== LOC123044241 (Stress-response A/B barrel domain-containing protein) in Triticum aestivum ==

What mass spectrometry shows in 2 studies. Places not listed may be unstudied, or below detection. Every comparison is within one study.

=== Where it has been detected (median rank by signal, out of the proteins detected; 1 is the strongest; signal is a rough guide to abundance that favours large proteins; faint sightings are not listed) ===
* leaf — no. 630 of 4100 (1 study)
* root — no. 1000 of 6100 (1 study)

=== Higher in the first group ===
* leaves of hydroponically grown wheat seedlings (cultivar Leningradskaya 6) | drought (20% PEG-6000, 8 days) vs control | 1.4x (n=3)